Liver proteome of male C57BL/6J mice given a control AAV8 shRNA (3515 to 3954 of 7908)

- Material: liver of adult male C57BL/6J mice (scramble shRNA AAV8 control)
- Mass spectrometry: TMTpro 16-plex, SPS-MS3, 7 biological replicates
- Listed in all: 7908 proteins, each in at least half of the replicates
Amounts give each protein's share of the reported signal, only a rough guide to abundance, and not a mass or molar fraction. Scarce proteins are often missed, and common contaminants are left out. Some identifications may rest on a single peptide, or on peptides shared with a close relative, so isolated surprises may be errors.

- Pdcd5, Programmed cell death protein 5 | 58 ppm
- Gm4951, Interferon-gamma-inducible GTPase Ifgga2 protein | 58 ppm
- Slc4a1ap, Solute carrier family 4 (anion exchanger), member 1, adaptor protein | 58 ppm
- Mtmr1, Phosphatidylinositol-3-phosphate phosphatase MTMR1 | 58 ppm
- Gng5, Guanine nucleotide-binding protein G(I)/G(S)/G(O) subunit gamma-5 | 57 ppm
- Cyp4a14, Cytochrome P450 4A14 | 57 ppm
- Smim12, Small integral membrane protein 12 | 57 ppm
- Hfe, Hereditary hemochromatosis protein homolog | 57 ppm
- Sbno1, Protein strawberry notch homolog 1 | 57 ppm
- Dido1, Death-inducer obliterator 1 | 57 ppm
- Parl, Presenilin-associated rhomboid-like protein, mitochondrial | 57 ppm
- Plekho2, Pleckstrin homology domain-containing family O member 2 | 57 ppm
- Tfb1m, Dimethyladenosine transferase 1, mitochondrial | 57 ppm
- Pdpk1, 3-phosphoinositide-dependent protein kinase 1 | 57 ppm
- Ces1b, Carboxylic ester hydrolase | 57 ppm
- Vps39, Vam6/Vps39-like protein | 57 ppm
- St3gal3, CMP-N-acetylneuraminate-beta-1,4-galactoside alpha-2,3-sialyltransferase | 57 ppm
- Elp3, Elongator complex protein 3 | 57 ppm
- Cfdp1, Craniofacial development protein 1 | 57 ppm
- Pitpnc1, Cytoplasmic phosphatidylinositol transfer protein 1 | 57 ppm
- Cdc40, Pre-mRNA-processing factor 17 | 57 ppm
- Tp53bp2, Apoptosis-stimulating of p53 protein 2 | 57 ppm
- Rraga, Ras-related GTP-binding protein A | 57 ppm
- Col6a5, Collagen alpha-5(VI) chain | 57 ppm
- Bcr, Breakpoint cluster region protein | 57 ppm
- Dusp3, Dual specificity protein phosphatase 3 | 57 ppm
- Prune1, Exopolyphosphatase PRUNE1 | 57 ppm
- Utp20, Small subunit processome component 20 homolog | 57 ppm
- Pld3, 5'-3' exonuclease PLD3 | 57 ppm
- Rpp25l, Ribonuclease P protein subunit p25-like protein | 57 ppm
- Strbp, Spermatid perinuclear RNA-binding protein | 57 ppm
- Vars2, Valine--tRNA ligase, mitochondrial | 57 ppm
- Alg11, GDP-Man:Man(3)GlcNAc(2)-PP-Dol alpha-1,2-mannosyltransferase | 57 ppm
- Anks1a, Ankyrin repeat and SAM domain-containing protein 1A | 57 ppm
- Ppan, Suppressor of SWI4 1 homolog | 57 ppm
- Lztfl1, Leucine zipper transcription factor-like protein 1 | 57 ppm
- Mrps16, Small ribosomal subunit protein bS16m | 57 ppm
- Arrb1, Beta-arrestin-1 | 57 ppm
- Tm7sf2, Delta(14)-sterol reductase TM7SF2 | 56 ppm
- Apoa5, Apolipoprotein A-V | 56 ppm
- Rcor1, REST corepressor 1 | 56 ppm
- Pnpla6, Patatin-like phospholipase domain-containing protein 6 | 56 ppm
- Wbp2, WW domain-binding protein 2 | 56 ppm
- Gdap2, Ganglioside-induced differentiation-associated protein 2 | 56 ppm
- Nipsnap2, Protein NipSnap homolog 2 | 56 ppm
- Mrps24, Small ribosomal subunit protein uS3m | 56 ppm
- Rxrb, Retinoic acid receptor RXR-beta | 56 ppm
- Hexa, Beta-hexosaminidase subunit alpha | 56 ppm
- Ppp2r5a, Serine/threonine-protein phosphatase 2A 56 kDa regulatory subunit alpha isoform | 56 ppm
- Thbs4, Thrombospondin-4 | 56 ppm
- Ivns1abp, Influenza virus NS1A-binding protein homolog | 56 ppm
- Gosr1, Golgi SNAP receptor complex member 1 | 56 ppm
- Aak1, AP2-associated protein kinase 1 | 56 ppm
- Trim14, Tripartite motif-containing protein 14 | 56 ppm
- Orm1, Alpha-1-acid glycoprotein 1 | 56 ppm
- Myof, Myoferlin | 56 ppm
- Pex26, Peroxisome assembly protein 26 | 56 ppm
- Vta1, Vacuolar protein sorting-associated protein VTA1 homolog | 56 ppm
- Reep6, Receptor expression-enhancing protein 6 | 56 ppm
- Nop14, Nucleolar protein 14 | 56 ppm
- Igfbp2, Insulin-like growth factor-binding protein 2 | 56 ppm
- Mrpl10, Large ribosomal subunit protein uL10m | 56 ppm
- Smyd5, Protein-lysine N-trimethyltransferase SMYD5 | 56 ppm
- Aqp11, Aquaporin-11 | 56 ppm
- Srgap2, SLIT-ROBO Rho GTPase-activating protein 2 | 55 ppm
- Msh6, DNA mismatch repair protein Msh6 | 55 ppm
- Rchy1, RING finger and CHY zinc finger domain-containing protein 1 | 55 ppm
- Srsf7, Serine/arginine-rich splicing factor 7 | 55 ppm
- Tamm41, Phosphatidate cytidylyltransferase, mitochondrial | 55 ppm
- F13b, Coagulation factor XIII B chain | 55 ppm
- Cap2, Adenylyl cyclase-associated protein 2 | 55 ppm
- Acot1, Acyl-coenzyme A thioesterase 1 | 55 ppm
- Plod1, Procollagen-lysine,2-oxoglutarate 5-dioxygenase 1 | 55 ppm
- Arfgap1, ADP-ribosylation factor GTPase-activating protein 1 | 55 ppm
- Ralgapa2, Ral GTPase-activating protein subunit alpha-2 | 55 ppm
- St6gal1, Beta-galactoside alpha-2,6-sialyltransferase 1 | 55 ppm
- Lin7a, Protein lin-7 homolog A | 55 ppm
- Vps4a, Vacuolar protein sorting-associated protein 4A | 55 ppm
- Gatad2a, Transcriptional repressor p66 alpha | 55 ppm
- Usp8, Ubiquitin carboxyl-terminal hydrolase 8 | 55 ppm
- Nck1, SH2/SH3 adapter protein Nck1 | 55 ppm
- Bola3, BolA-like protein 3 | 55 ppm
- Wfs1, Wolframin | 55 ppm
- Setdb1, Histone-lysine N-methyltransferase SETDB1 | 55 ppm
- Me2, NAD-dependent malic enzyme, mitochondrial | 55 ppm
- Ube2m, NEDD8-conjugating enzyme Ubc12 | 55 ppm
- Ncstn, Nicastrin | 55 ppm
- Cyrib, CYFIP-related Rac1 interactor B | 55 ppm
- Camk2g, Calcium/calmodulin-dependent protein kinase type II subunit gamma | 55 ppm
- Atg2a, Autophagy-related protein 2 homolog A | 55 ppm
- Ugt1a5, UDP-glucuronosyltransferase | 55 ppm
- Arrb2, Beta-arrestin-2 | 55 ppm
- Glce, D-glucuronyl C5-epimerase | 55 ppm
- Gm43302, Predicted gene 43302 | 55 ppm
- Pstpip2, Proline-serine-threonine phosphatase-interacting protein 2 | 55 ppm
- Sys1, Protein SYS1 homolog | 55 ppm
- Trappc3, Trafficking protein particle complex subunit 3 | 55 ppm
- Ccdc90b, Coiled-coil domain-containing protein 90B, mitochondrial | 55 ppm
- Kgd4, Alpha-ketoglutarate dehydrogenase component 4 | 55 ppm
- Zhx3, Zinc fingers and homeoboxes protein 3 | 55 ppm
- Tsku, Tsukushi | 55 ppm
- Rab5b, Ras-related protein Rab-5B | 55 ppm
- Rbpms, RNA-binding protein with multiple splicing | 55 ppm
- Dhx16, DEAH (Asp-Glu-Ala-His) box polypeptide 16 | 55 ppm
- Ipo8, Importin-8 | 55 ppm
- Rdh16f2, Cis-retinol/3alpha hydroxysterol short-chain dehydrogenase-like protein | 55 ppm
- Rabggtb, Geranylgeranyl transferase type-2 subunit beta | 54 ppm
- Rpl7l1, Large ribosomal subunit protein uL30-like 1 | 54 ppm
- Ppp4r1, Serine/threonine-protein phosphatase 4 regulatory subunit 1 | 54 ppm
- Slc25a44, Solute carrier family 25 member 44 | 54 ppm
- Cdh5, Cadherin-5 | 54 ppm
- Man1b1, Endoplasmic reticulum mannosyl-oligosaccharide 1,2-alpha-mannosidase | 54 ppm
- Sqstm1, Sequestosome-1 | 54 ppm
- Dcaf1, DDB1- and CUL4-associated factor 1 | 54 ppm
- Cnrip1, CB1 cannabinoid receptor-interacting protein 1 | 54 ppm
- Glmn, Glomulin | 54 ppm
- Bco2, Carotenoid-cleaving dioxygenase, mitochondrial | 54 ppm
- Znf318, Zinc finger protein 318 | 54 ppm
- Ttc13, Tetratricopeptide repeat domain 13 | 54 ppm
- Raver1, Ribonucleoprotein PTB-binding 1 | 54 ppm
- Dhx37, DEAH (Asp-Glu-Ala-His) box polypeptide 37 | 54 ppm
- Pelo, Protein pelota homolog | 54 ppm
- Brd4, Bromodomain-containing protein 4 | 54 ppm
- Rgl3, Ral guanine nucleotide dissociation stimulator-like 3 | 54 ppm
- Chmp1a, Charged multivesicular body protein 1a | 54 ppm
- Trim26, Tripartite motif-containing protein 26 | 54 ppm
- Tradd, Tumor necrosis factor receptor type 1-associated DEATH domain protein | 54 ppm
- Tgfbrap1, Transforming growth factor-beta receptor-associated protein 1 | 54 ppm
- Wdr45b, WD repeat domain phosphoinositide-interacting protein 3 | 54 ppm
- Mob2, MOB kinase activator 2 | 54 ppm
- Emilin1, EMILIN-1 | 54 ppm
- Mtmr9, Myotubularin-related protein 9 | 54 ppm
- Rbp4, Retinol-binding protein 4 | 54 ppm
- Rps27, Small ribosomal subunit protein eS27 | 53 ppm
- Camk1d, Calcium/calmodulin-dependent protein kinase type 1D | 53 ppm
- Vps51, Vacuolar protein sorting-associated protein 51 homolog | 53 ppm
- Prkab1, 5'-AMP-activated protein kinase subunit beta-1 | 53 ppm
- Sos1, Son of sevenless homolog 1 | 53 ppm
- Rimoc1, RAB7A-interacting MON1-CCZ1 complex subunit 1 | 53 ppm
- Asap1, Arf-GAP with SH3 domain, ANK repeat and PH domain-containing protein 1 | 53 ppm
- Q9CYS6, Uncharacterized protein C2orf72 homolog | 53 ppm
- Mtpap, Poly(A) RNA polymerase, mitochondrial | 53 ppm
- Npc2, NPC intracellular cholesterol transporter 2 | 53 ppm
- Coq10b, Coenzyme Q-binding protein COQ10 homolog B, mitochondrial | 53 ppm
- Wdr33, pre-mRNA 3' end processing protein WDR33 | 53 ppm
- Htra2, Serine protease HTRA2, mitochondrial | 53 ppm
- Ascc1, Activating signal cointegrator 1 complex subunit 1 | 53 ppm
- Nfic, Nuclear factor 1 C-type | 53 ppm
- Arhgef19, Rho guanine nucleotide exchange factor 19 | 53 ppm
- Slc12a4, Solute carrier family 12 member 4 | 53 ppm
- Coq4, Ubiquinone biosynthesis protein COQ4 homolog, mitochondrial | 53 ppm
- Slc6a13, Sodium- and chloride-dependent GABA transporter 2 | 53 ppm
- Crp, C-reactive protein | 53 ppm
- Cdk2, Cyclin-dependent kinase 2 | 53 ppm
- Nap1l4, Nucleosome assembly protein 1-like 4 | 53 ppm
- Stxbp2, Syntaxin-binding protein 2 | 53 ppm
- Nol6, Nucleolar protein 6 | 53 ppm
- Atg2b, Autophagy-related protein 2 homolog B | 53 ppm
- Tpcn1, Two pore calcium channel protein 1 | 53 ppm
- Appl1, DCC-interacting protein 13-alpha | 53 ppm
- Larp7, La-related protein 7 | 53 ppm
- Anapc7, Anaphase-promoting complex subunit 7 | 53 ppm
- Ensa, Alpha-endosulfine | 53 ppm
- Isyna1, Inositol-3-phosphate synthase 1 | 53 ppm
- Rnf25, E3 ubiquitin-protein ligase RNF25 | 52 ppm
- Serpinb6b, NK13 | 52 ppm
- Pcf11, Pre-mRNA cleavage complex 2 protein Pcf11 | 52 ppm
- Fbln1, Fibulin-1 | 52 ppm
- Eif2s3x, Eukaryotic translation initiation factor 2 subunit 3, X-linked | 52 ppm
- Cstf3, Cleavage stimulation factor subunit 3 | 52 ppm
- Pigg, Phosphatidylinositol glycan anchor biosynthesis, class G | 52 ppm
- Cpsf2, Cleavage and polyadenylation specificity factor subunit 2 | 52 ppm
- Arid1b, AT-rich interactive domain-containing protein 1B | 52 ppm
- Als2cl, ALS2 C-terminal-like protein | 52 ppm
- Rbp1, Retinol-binding protein 1 | 52 ppm
- Tspan4, Tetraspanin-4 | 52 ppm
- Ca14, Carbonic anhydrase 14 | 52 ppm
- Alkbh3, Alpha-ketoglutarate-dependent dioxygenase alkB homolog 3 | 52 ppm
- Ddrgk1, DDRGK domain-containing protein 1 | 52 ppm
- Cops6, COP9 signalosome complex subunit 6 | 52 ppm
- Lamtor2, Ragulator complex protein LAMTOR2 | 52 ppm
- Twf2, Twinfilin-2 | 52 ppm
- Mertk, Tyrosine-protein kinase Mer | 52 ppm
- Mrpl27, Large ribosomal subunit protein bL27m | 52 ppm
- Uhrf1bp1, UHRF1 (ICBP90)-binding protein 1 | 52 ppm
- Tyk2, Non-receptor tyrosine-protein kinase TYK2 | 51 ppm
- Tmem126a, Transmembrane protein 126A | 51 ppm
- Rfc1, Replication factor C subunit 1 | 51 ppm
- Cpped1, Serine/threonine-protein phosphatase CPPED1 | 51 ppm
- Nup85, Nuclear pore complex protein Nup85 | 51 ppm
- Dctn3, Dynactin subunit 3 | 51 ppm
- Nudt4, Diphosphoinositol polyphosphate phosphohydrolase 2 | 51 ppm
- Sco2, Protein SCO2 homolog, mitochondrial | 51 ppm
- Atg9a, Autophagy-related protein 9 | 51 ppm
- Rbm12, RNA-binding protein 12 | 51 ppm
- Cops7b, COP9 signalosome complex subunit 7b | 51 ppm
- Mettl13, eEF1A lysine and N-terminal methyltransferase | 51 ppm
- Ubac2, Ubiquitin-associated domain-containing protein 2 | 51 ppm
- Lias, Lipoyl synthase, mitochondrial | 51 ppm
- Krtcap2, Dolichyl-diphosphooligosaccharide--protein glycosyltransferase subunit KCP2 | 51 ppm
- Pisd, Phosphatidylserine decarboxylase proenzyme, mitochondrial | 51 ppm
- Snapin, SNARE-associated protein Snapin | 51 ppm
- Dnttip2, Deoxynucleotidyltransferase terminal-interacting protein 2 | 51 ppm
- Lrrc57, Leucine-rich repeat-containing protein 57 | 51 ppm
- Lamtor3, Ragulator complex protein LAMTOR3 | 51 ppm
- Sdc4, Syndecan-4 | 51 ppm
- Inpp5b, Type II inositol 1,4,5-trisphosphate 5-phosphatase | 51 ppm
- C8g, Complement component C8 gamma chain | 51 ppm
- Sgk2, Serine/threonine-protein kinase Sgk2 | 51 ppm
- Cwf19l1, CWF19-like protein 1 | 51 ppm
- Igha, Immunoglobulin heavy constant alpha | 51 ppm
- Mrps10, Small ribosomal subunit protein uS10m | 51 ppm
- Ltf, Lactotransferrin | 51 ppm
- Enpp3, Ectonucleotide pyrophosphatase/phosphodiesterase family member 3 | 51 ppm
- G6pc1, Glucose-6-phosphatase catalytic subunit 1 | 51 ppm
- Cebpz, CCAAT/enhancer-binding protein zeta | 51 ppm
- Tmem126b, Complex I assembly factor TMEM126B, mitochondrial | 51 ppm
- Abhd3, Phospholipase ABHD3 | 51 ppm
- Strn4, Striatin-4 | 51 ppm
- Rasa1, RAS p21 protein activator 1 | 50 ppm
- Magi1, Membrane-associated guanylate kinase, WW and PDZ domain-containing protein 1 | 50 ppm
- Golph3, Golgi phosphoprotein 3 | 50 ppm
- Uvrag, UV radiation resistance-associated protein | 50 ppm
- Bmp2k, BMP-2-inducible protein kinase | 50 ppm
- Csnk2a2, Casein kinase II subunit alpha' | 50 ppm
- Arhgef2, Rho guanine nucleotide exchange factor 2 | 50 ppm
- Mrps28, Small ribosomal subunit protein bS1m | 50 ppm
- Serpina6, Corticosteroid-binding globulin | 50 ppm
- Amdhd2, N-acetylglucosamine-6-phosphate deacetylase | 50 ppm
- Ppwd1, Peptidylprolyl isomerase domain and WD repeat-containing protein 1 | 50 ppm
- Ube2q1, Ubiquitin-conjugating enzyme E2 Q1 | 50 ppm
- Wdr13, WD repeat-containing protein 13 | 50 ppm
- Septin4, Septin-4 | 50 ppm
- Surf4, Surfeit locus protein 4 | 50 ppm
- Fam50a, Protein FAM50A | 50 ppm
- Gm20498, Predicted gene 20498 | 50 ppm
- Slc20a2, Sodium-dependent phosphate transporter 2 | 50 ppm
- Lsm14a, Protein LSM14 homolog A | 50 ppm
- Cybc1, Cytochrome b-245 chaperone 1 | 50 ppm
- Dpysl3, Dihydropyrimidinase-related protein 3 | 50 ppm
- Scamp1, Secretory carrier-associated membrane protein 1 | 50 ppm
- Tbc1d2b, TBC1 domain family member 2B | 50 ppm
- Srsf2, Serine/arginine-rich splicing factor 2 | 50 ppm
- Hspa2, Heat shock-related 70 kDa protein 2 | 50 ppm
- Pdcd6, Programmed cell death protein 6 | 50 ppm
- Txnip, Thioredoxin-interacting protein | 50 ppm
- Ints3, Integrator complex subunit 3 | 50 ppm
- Acot3, Acyl-coenzyme A thioesterase 3 | 50 ppm
- Tcf25, Ribosome quality control complex subunit TCF25 | 50 ppm
- Plscr1, Phospholipid scramblase 1 | 50 ppm
- Ythdf1, YTH domain-containing family protein 1 | 50 ppm
- Slc29a1, Equilibrative nucleoside transporter 1 | 50 ppm
- Pikfyve, 1-phosphatidylinositol 3-phosphate 5-kinase | 50 ppm
- Hspb1, Heat shock protein beta-1 | 49 ppm
- Gtf2e2, General transcription factor IIE subunit 2 | 49 ppm
- Ghr, Growth hormone receptor | 49 ppm
- Dtd2, D-aminoacyl-tRNA deacylase 2 | 49 ppm
- Stra6l, Stimulated by retinoic acid gene 6 protein-like | 49 ppm
- Clasp1, CLIP-associating protein 1 | 49 ppm
- Dmac2l, ATP synthase subunit s, mitochondrial | 49 ppm
- Hist1h2an, Histone H2A type 1-N | 49 ppm
- Frrs1, Ferric-chelate reductase 1 | 49 ppm
- Tlcd4, TLC domain-containing protein 4 | 49 ppm
- Zfand6, AN1-type zinc finger protein 6 | 49 ppm
- Col6a6, Collagen alpha-6(VI) chain | 49 ppm
- Pik3ca, Phosphatidylinositol 4,5-bisphosphate 3-kinase catalytic subunit alpha isoform | 49 ppm
- Mocs2, Molybdopterin synthase sulfur carrier subunit | 49 ppm
- Cdc42ep4, Cdc42 effector protein 4 | 49 ppm
- Chd6, Chromodomain-helicase-DNA-binding protein 6 | 49 ppm
- Tmed9, Transmembrane emp24 domain-containing protein 9 | 49 ppm
- Tnpo2, Transportin-2 | 49 ppm
- Hsd3b7, 3 beta-hydroxysteroid dehydrogenase type 7 | 49 ppm
- M6pr, Cation-dependent mannose-6-phosphate receptor | 49 ppm
- Kct2, Keratinocyte-associated transmembrane protein 2 | 49 ppm
- Pspc1, Paraspeckle component 1 | 49 ppm
- Abhd12, Lysophosphatidylserine lipase ABHD12 | 49 ppm
- Alg3, Dol-P-Man:Man(5)GlcNAc(2)-PP-Dol alpha-1,3-mannosyltransferase | 49 ppm
- Q8VE95, UPF0598 protein C8orf82 homolog | 49 ppm
- Vamp8, Vesicle-associated membrane protein 8 | 49 ppm
- Pigs, GPI-anchor transamidase component PIGS | 49 ppm
- Dnajc15, DnaJ homolog subfamily C member 15 | 49 ppm
- Uqcc1, Ubiquinol-cytochrome c reductase complex assembly factor 1 | 49 ppm
- Dtnbp1, Dysbindin | 49 ppm
- Commd3, COMM domain-containing protein 3 | 49 ppm
- Surf1, Surfeit locus protein 1 | 49 ppm
- Ric8a, Chaperone Ric-8A | 49 ppm
- Dtnb, Dystrobrevin beta | 49 ppm
- Vasp, Vasodilator-stimulated phosphoprotein | 49 ppm
- Tprg1l, Tumor protein p63-regulated gene 1-like protein | 49 ppm
- Pdcl3, Phosducin-like protein 3 | 49 ppm
- Aamp, Angio-associated migratory protein | 49 ppm
- Klc1, Kinesin light chain 1 | 49 ppm
- Cdk12, Cyclin-dependent kinase 12 | 48 ppm
- Atg4b, Cysteine protease | 48 ppm
- Slc25a51, Mitochondrial nicotinamide adenine dinucleotide transporter SLC25A51 | 48 ppm
- Iws1, Protein IWS1 homolog | 48 ppm
- Nelfcd, Negative elongation factor D | 48 ppm
- Rbm8a, RNA-binding protein 8A | 48 ppm
- Sos2, Son of sevenless homolog 2 | 48 ppm
- Aamdc, Mth938 domain-containing protein | 48 ppm
- Wdr7, WD repeat-containing protein 7 | 48 ppm
- Naalad2, N-acetylated-alpha-linked acidic dipeptidase 2 | 48 ppm
- Nrbf2, Nuclear receptor-binding factor 2 | 48 ppm
- Ppih, Peptidyl-prolyl cis-trans isomerase H | 48 ppm
- Tbcc, Tubulin-specific chaperone C | 48 ppm
- Bop1, Ribosome biogenesis protein BOP1 | 48 ppm
- Efnb1, Ephrin-B1 | 48 ppm
- Trmt6, tRNA (adenine(58)-N(1))-methyltransferase non-catalytic subunit TRM6 | 48 ppm
- Wdr18, WD repeat-containing protein 18 | 48 ppm
- Metap1d, Methionine aminopeptidase 1D, mitochondrial | 48 ppm
- Slc10a1, Hepatic sodium/bile acid cotransporter | 48 ppm
- Nvl, Nuclear valosin-containing protein-like | 48 ppm
- Dym, Dymeclin | 48 ppm
- Herpud1, Homocysteine-responsive endoplasmic reticulum-resident ubiquitin-like domain member 1 protein | 48 ppm
- Myd88, Myeloid differentiation primary response protein MyD88 | 48 ppm
- Prg4, Proteoglycan 4 | 48 ppm
- Tomm5, Mitochondrial import receptor subunit TOM5 homolog | 48 ppm
- Slc30a9, Proton-coupled zinc antiporter SLC30A9, mitochondrial | 48 ppm
- Pecam1, Platelet endothelial cell adhesion molecule | 48 ppm
- Trmt1, tRNA (guanine(26)-N(2))-dimethyltransferase | 48 ppm
- Tmem43, Transmembrane protein 43 | 48 ppm
- Shank2, SH3 and multiple ankyrin repeat domains protein 2 | 48 ppm
- Ubp1, Upstream-binding protein 1 | 48 ppm
- Capg, Capping protein (Actin filament), gelsolin-like | 48 ppm
- Exog, Nuclease EXOG, mitochondrial | 48 ppm
- Ubac1, Ubiquitin-associated domain-containing protein 1 | 48 ppm
- Wnk1, Serine/threonine-protein kinase WNK1 | 48 ppm
- Akap8l, A-kinase anchor protein 8-like | 48 ppm
- Kank1, KN motif and ankyrin repeat domains 1 | 48 ppm
- Appl2, DCC-interacting protein 13-beta | 48 ppm
- Mroh1, Maestro heat-like repeat-containing protein family member 1 | 48 ppm
- Sirt3, NAD-dependent protein deacetylase sirtuin-3 | 48 ppm
- Ppp4r3b, Serine/threonine-protein phosphatase 4 regulatory subunit 3B | 48 ppm
- Dram2, DNA damage-regulated autophagy modulator protein 2 | 48 ppm
- Casp7, Caspase-7 | 48 ppm
- Fhit, Bis(5'-adenosyl)-triphosphatase | 48 ppm
- Inpp5e, Phosphatidylinositol polyphosphate 5-phosphatase type IV | 48 ppm
- Gabpa, GA-binding protein alpha chain | 48 ppm
- Trappc13, Trafficking protein particle complex subunit 13 | 48 ppm
- Rcc1l, RCC1-like G exchanging factor-like protein | 47 ppm
- Actl6a, Actin-like protein 6A | 47 ppm
- Dhx38, DEAH (Asp-Glu-Ala-His) box polypeptide 38 | 47 ppm
- Cadm1, Cell adhesion molecule 1 | 47 ppm
- Ggct, Gamma-glutamylcyclotransferase | 47 ppm
- Vps28, Vacuolar protein sorting-associated protein 28 homolog | 47 ppm
- Sh2b1, SH2B adapter protein 1 | 47 ppm
- Inpp5d, Phosphatidylinositol 3,4,5-trisphosphate 5-phosphatase 1 | 47 ppm
- Cstf2t, Cleavage stimulation factor subunit 2 tau variant | 47 ppm
- Camk2d, Calcium/calmodulin-dependent protein kinase type II subunit delta | 47 ppm
- Map4k5, Mitogen-activated protein kinase kinase kinase kinase 5 | 47 ppm
- Nifk, MKI67 FHA domain-interacting nucleolar phosphoprotein | 47 ppm
- Agfg1, Arf-GAP domain and FG repeat-containing protein 1 | 47 ppm
- Dnmt1, DNA (cytosine-5)-methyltransferase 1 | 47 ppm
- Kif13a, Kinesin-like protein KIF13A | 47 ppm
- Mvd, Diphosphomevalonate decarboxylase | 47 ppm
- Washc3, WASH complex subunit 3 | 47 ppm
- Msi2, RNA-binding protein Musashi homolog 2 | 47 ppm
- Q5EBG8, Uncharacterized protein C1orf50 homolog | 47 ppm
- Trip10, Cdc42-interacting protein 4 | 47 ppm
- Lsm2, U6 snRNA-associated Sm-like protein LSm2 | 47 ppm
- Snu13, NHP2-like protein 1 | 47 ppm
- Wdr12, Ribosome biogenesis protein WDR12 | 47 ppm
- Uevld, Ubiquitin-conjugating enzyme E2 variant 3 | 47 ppm
- Gpx3, Glutathione peroxidase 3 | 47 ppm
- Zc3h4, Zinc finger CCCH domain-containing protein 4 | 47 ppm
- Stx12, Syntaxin-12 | 47 ppm
- Avl9, Late secretory pathway protein AVL9 homolog | 47 ppm
- Stub1, E3 ubiquitin-protein ligase CHIP | 47 ppm
- Pus1, Pseudouridylate synthase 1 homolog | 47 ppm
- Tmprss6, Transmembrane protease serine 6 | 47 ppm
- Gls, Glutaminase kidney isoform, mitochondrial | 47 ppm
- Virma, Protein virilizer homolog | 47 ppm
- Rbms3, RNA-binding motif, single-stranded-interacting protein 3 | 47 ppm
- Fundc2, FUN14 domain-containing protein 2 | 47 ppm
- Phf5a, PHD finger-like domain-containing protein 5A | 47 ppm
- Srsf10, Serine/arginine-rich splicing factor 10 | 47 ppm
- Nelfb, Negative elongation factor B | 47 ppm
- Ptprk, Receptor-type tyrosine-protein phosphatase kappa | 46 ppm
- Itih3, Inter-alpha-trypsin inhibitor heavy chain H3 | 46 ppm
- Chmp7, Charged multivesicular body protein 7 | 46 ppm
- Atpaf1, ATP synthase mitochondrial F1 complex assembly factor 1 | 46 ppm
- Tlcd2, TLC domain-containing protein 2 | 46 ppm
- Rfc2, Replication factor C subunit 2 | 46 ppm
- Ints4, Integrator complex subunit 4 | 46 ppm
- Smcr8, Guanine nucleotide exchange protein SMCR8 | 46 ppm
- Ctdp1, RNA polymerase II subunit A C-terminal domain phosphatase | 46 ppm
- Pgap1, GPI inositol-deacylase | 46 ppm
- Gm20431, Predicted gene 20431 | 46 ppm
- Gatb, Glutamyl-tRNA(Gln) amidotransferase subunit B, mitochondrial | 46 ppm
- Tmem97, Sigma intracellular receptor 2 | 46 ppm
- Atp7a, Copper-transporting ATPase 1 | 46 ppm
- Nat8, N-acetyltransferase 8 | 46 ppm
- Ash2l, Set1/Ash2 histone methyltransferase complex subunit ASH2 | 46 ppm
- Pelp1, Proline-, glutamic acid- and leucine-rich protein 1 | 46 ppm
- Smyd2, N-lysine methyltransferase SMYD2 | 46 ppm
- Lzic, Protein LZIC | 46 ppm
- Carhsp1, Calcium-regulated heat stable protein 1 | 46 ppm
- Atp5mf, ATP synthase F(0) complex subunit f, mitochondrial | 46 ppm
- Hs1bp3, HCLS1-binding protein 3 | 46 ppm
- Zfp292, Zinc finger protein 292 | 46 ppm
- Mrpl33, Large ribosomal subunit protein bL33m | 46 ppm
- Ssu72, RNA polymerase II subunit A C-terminal domain phosphatase SSU72 | 46 ppm
- Nid1, Nidogen-1 | 46 ppm
- Larp1b, La ribonucleoprotein domain family, member 1B | 46 ppm
- Ppp2r5d, Serine/threonine-protein phosphatase 2A 56 kDa regulatory subunit | 46 ppm
- Abi1, Abl interactor 1 | 46 ppm
- Scap, Sterol regulatory element-binding protein cleavage-activating protein | 46 ppm
- Arpc4, Actin-related protein 2/3 complex subunit 4 | 46 ppm
- Sipa1, Signal-induced proliferation-associated protein 1 | 46 ppm
- Snx18, Sorting nexin | 46 ppm
- Ttc4, Tetratricopeptide repeat protein 4 | 46 ppm
- Sash1, SAM and SH3 domain-containing protein 1 | 46 ppm
- Rab24, Ras-related protein Rab-24 | 46 ppm
- Fas, Tumor necrosis factor receptor superfamily member 6 | 46 ppm
- Acat3, Acetyl-Coenzyme A acetyltransferase 3 | 46 ppm
- Gid8, Glucose-induced degradation protein 8 homolog | 46 ppm
- Ankrd44, Serine/threonine-protein phosphatase 6 regulatory ankyrin repeat subunit B | 46 ppm
- Fam151b, Protein FAM151B | 46 ppm
- Fdft1, Squalene synthase | 46 ppm
- Derl1, Derlin-1 | 46 ppm
- Ankrd46, Ankyrin repeat domain-containing protein 46 | 46 ppm
- Sptlc2, Serine palmitoyltransferase 2 | 46 ppm
- Uros, Uroporphyrinogen-III synthase | 45 ppm
- Rplp1, Large ribosomal subunit protein P1 | 45 ppm
- Tmem102, Transmembrane protein 102 | 45 ppm
- Zcchc8, Zinc finger CCHC domain-containing protein 8 | 45 ppm
- F11, Coagulation factor XI | 45 ppm
- Nhlrc3, NHL repeat-containing protein 3 | 45 ppm
- Polrmt, DNA-directed RNA polymerase, mitochondrial | 45 ppm
- Pop4, Ribonuclease P protein subunit p29 | 45 ppm
- Slc6a12, Sodium- and chloride-dependent betaine transporter | 45 ppm
- Proser2, Proline and serine-rich protein 2 | 45 ppm
- Shank3, SH3 and multiple ankyrin repeat domains protein 3 | 45 ppm
- Rab35, Ras-related protein Rab-35 | 45 ppm
- Rbm33, RNA-binding protein 33 | 45 ppm
- Stam2, Signal transducing adapter molecule 2 | 45 ppm
- Chac2, Putative glutathione-specific gamma-glutamylcyclotransferase 2 | 45 ppm
- Coch, Cochlin | 45 ppm
- Enpp4, Bis(5'-adenosyl)-triphosphatase enpp4 | 45 ppm
- Clasp2, CLIP-associating protein 2 | 45 ppm